Helicase sen1 (CELE_Y111B2A.3) in Caenorhabditis elegans

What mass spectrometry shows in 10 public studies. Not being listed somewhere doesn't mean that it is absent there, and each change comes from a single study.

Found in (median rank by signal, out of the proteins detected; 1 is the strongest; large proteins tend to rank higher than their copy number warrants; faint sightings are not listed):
- gonad [#1200 of 2700 (1 study)]
- whole animal [#2400 of 6000 (1 study)]
- young adult [#2400 of 5400 (1 study)]
- whole organism [#2600 of 4500 (1 study)]
- whole body [#3200 of 5100 (2 studies, 2900 to 3600)]

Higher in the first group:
- whole L1 larvae of Caenorhabditis elegans lin-52(n771) mutants; UV-B (60 mJ/cm2, 6 h) vs mock treatment: 5.7× (n=5)
- whole adult C. elegans worms; day 15 vs day 1 of adulthood, wild type: 2× (n=4)

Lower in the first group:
- single whole adult Caenorhabditis elegans worms; adult day 10 vs adult day 5: 2.1× (n=10)
- whole adult Caenorhabditis elegans worms fed E. coli HT115; adult day 12 vs adult day 2, both control RNAi: 1.8× (n=5)

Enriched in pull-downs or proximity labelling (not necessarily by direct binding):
- TurboID proximity-labelling pull-downs from adult Caenorhabditis elegans; TurboID::PRG-1 pull-down vs TurboID::PIE-1 3'UTR control: 5.1× (n=3)

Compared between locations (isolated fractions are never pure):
- Caenorhabditis elegans; gonad vs intestine, tissue pooled from five worms: quantified only in gonad, 5 worms (n=4)